ZBTB4 Zinc finger and BTB domain-containing protein 4 in Homo sapiens

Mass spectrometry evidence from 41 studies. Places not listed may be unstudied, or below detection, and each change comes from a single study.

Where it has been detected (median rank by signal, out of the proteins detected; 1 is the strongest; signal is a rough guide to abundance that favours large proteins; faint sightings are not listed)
BT-20 cells — #4200 of 8100 (1 study)
Huh7 cells — #4200 of 7400 (1 study)
skin tumor — #4200 of 6500 (1 study)
iPSC-derived dopaminergic neurons — #5000 of 8800 (1 study)
1BR3-hTERT cells — #4600 of 7400 (1 study)
CD4+ T cells — #4900 of 7700 (1 study)
HFFF-TERT fibroblasts — #4900 of 7000 (1 study)
MCF-7 cells — #5200 of 7800 (1 study)
OVCAR-3 cells — #5100 of 7300 (1 study)
articular chondrocytes — #5100 of 7200 (1 study)
PANC-1 cells — #5500 of 8600 (1 study)
A375 cells — #5700 of 9000 (1 study)
medulloblastoma — #5500 of 8200 (1 study)
iPSC-derived macrophages — #5800 of 9100 (1 study)
IMR-90 cells — #5600 of 8500 (1 study)
medulloblastoma tumor — #5600 of 8300 (1 study)
lung — #6100 of 9800 (2 studies, 5900 to 6300)
A549 cells (Homo sapiens with Influenza A virus) — #5700 of 8600 (1 study)
iPSC-derived cardiomyocytes — #6800 of 11000 (1 study)
kidney tubular epithelial cells — #6200 of 9200 (1 study)

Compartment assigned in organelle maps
nucleus — NCI-H1975 cells, NCI-H2009 cells

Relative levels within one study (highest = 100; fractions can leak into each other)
biliary tract cancer cell lines 100, upper aerodigestive tract cancer cell lines 92, urinary tract cancer cells 70, pancreas cancer cell lines 67, down to bone cancer cell lines 27
COG-LL-355h cells 100, LC4-1 cells 71, TALL-104 cells 71, CCRF-HSB-2 cells 71, down to NALM-6 cells 21

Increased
Q-VD-OPh vs DMSO vehicle, in normal human epidermal keratinocytes cultured from neonatal foreskin: 2.1× (n=3)
MG132 (from 2 h after infection) vs no MG132, in vaccinia virus infection at 12 h, in human HFFF-TERT fibroblasts: 1.7× (n=3)
500 nM brequinar (7 days) vs DMSO, in human PaTu-8902 pancreatic cancer cells: 1.9× (n=3)
5 uM brequinar (7 days) vs DMSO, in human PaTu-8902 pancreatic cancer cells: 1.4× (n=3)
temozolomide for 3 days vs untreated, in human U251 glioblastoma cells under continuous temozolomide treatment: 1.6× (n=5)
temozolomide for 6 days vs untreated, in human U251 glioblastoma cells under continuous temozolomide treatment: 2× (n=5)

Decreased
Torin2 (24 h) vs DMSO, in human HMC3 microglial cells: 1.6× (n=3)
iPSC 201B7 vs parental dermal fibroblasts, in human induced pluripotent stem cells 201B7 vs human dermal fibroblasts HDF1388 in culture: quantified only in Fibroblasts (n=3)
LPS (6 h) vs unstimulated, in human iPSC-derived macrophages (KOLF2 line) differentiated in culture: 2.5× (n=3)
PC3 prostate cancer cells vs benign RWPE-1 cells, both in MEM, in human PC3 prostate cancer cells vs human RWPE-1 benign prostate epithelial cells: 1.6× (n=3)
compound T (48 h) vs DMSO, in human PC3 cells: 2.3× (n=3)
12 h after enzymatic dissociation vs undissociated monolayer, in human induced pluripotent stem cell-derived retinal pigment epithelium monolayers: 1.4× (n=3)
differentiation for 10 days vs undifferentiated, wild type, in human SH-SY5Y neuroblastoma cells: 1.7× (n=3)
TBXT-inhibiting DARPin D4 vs control DARPin E3_5, both with IGFBP3 knockout, in human UM-Chor1 chordoma cells expressing Cas9: 1.6× (n=3)

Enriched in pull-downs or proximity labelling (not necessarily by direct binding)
guanidine-extracted ECM-enriched fraction vs tissue lysis buffer soluble fraction, in engineered vascular tissues (fibrin-based 3D hydrogels) from primary human aortic smooth muscle cells, deglycosylated: 8.4× (n=7)
EYA4-APEX vs cytosolic APEX, in APEX proximity-labelling streptavidin pull-downs from human HEK293 cells expressing mu-opioid receptor: 15× (n=3)
myc-BirA*-TLE1 proximity labelling vs myc-BirA* alone, in streptavidin pull-downs from human U2OS cells expressing myc-BirA* constructs: quantified only in TLE1 bait (n=2)
myc-BirA*-TLE3 proximity labelling vs myc-BirA* alone, in streptavidin pull-downs from human U2OS cells expressing myc-BirA* constructs: quantified only in TLE3 bait (n=2)
anti-SUMO2/3 IP vs control IgG IP, in wild-type cells, in immunoprecipitates from human U2OS cells: quantified only in WT SUMO2/3 IP (n=3)
anti-SUMO2/3 IP vs control IgG IP, in SENP3 knockout cells, in immunoprecipitates from human U2OS cells: quantified only in KO SUMO2/3 IP (n=3)

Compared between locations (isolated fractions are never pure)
nucleus vs cytosol, resting cells, in Homo sapiens CD4+ T cells: 5.7× higher (n=3)

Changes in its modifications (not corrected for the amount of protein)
S706 phosphorylation (Q9P1Z0): 10% serum (10 min) vs untreated, in human BT-474 cells: 3.3× higher (n=4)
S706 phosphorylation (Q9P1Z0): SCF (30 min) vs untreated, in human skin-derived mast cells cultured from skin: 3.1× higher (n=3)
S706 phosphorylation (Q9P1Z0): SCF (30 min) vs untreated, in human skin-derived mast cells cultured from foreskin tissue: 3.1× higher (n=3)
T797 phosphorylation (Q9P1Z0): vvDD-IL2 vaccinia virus infection vs mock, in human PANC-1 pancreatic carcinoma cells: 1.4× lower (n=4)
T983 phosphorylation (Q9P1Z0): 10% serum (10 min) vs untreated, in human cardiac myocytes (HCM) in culture: 2× lower (n=4)
T983 phosphorylation (Q9P1Z0): 10% serum (10 min) vs untreated, in human ML-1 cells: 1.6× lower (n=4)
T983 phosphorylation (Q9P1Z0): SCF (30 min) vs untreated, in human skin-derived mast cells cultured from skin: 2× lower (n=3)
T983 phosphorylation (Q9P1Z0): SCF (30 min) vs untreated, in human skin-derived mast cells cultured from foreskin tissue: 2× lower (n=3)
Y522 phosphorylation (Q9P1Z0): 10% serum (10 min) vs untreated, in human HaCaT cells: 12× lower (n=4)
Y970 phosphorylation (Q9P1Z0): 10% serum (10 min) vs untreated, in human cardiac myocytes (HCM) in culture: 2.2× lower (n=4)